Title: PLAC8, Placenta-specific gene 8 protein, Homo sapiens [Q9NZF1]

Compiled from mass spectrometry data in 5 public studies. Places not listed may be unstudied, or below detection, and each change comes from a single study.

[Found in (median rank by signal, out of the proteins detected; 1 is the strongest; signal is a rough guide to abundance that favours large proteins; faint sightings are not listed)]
pancreatic ductal adenocarcinoma xenograft (Homo sapiens with Mus musculus) [no. 500 of 2800 (1 study)]
OCI-AML2 cells [no. 1100 of 4400 (1 study)]
OCI-AML3 cells [no. 1100 of 4300 (1 study)]
sputum [no. 580 of 960 (1 study)]
bronchoalveolar lavage fluid [no. 1000 of 1800 (1 study)]
HPAF-II cells [no. 1300 of 1900 (1 study)]
AML blasts [no. 2600 of 5000 (1 study)]
CD34+ bone marrow cells [no. 2800 of 4100 (1 study)]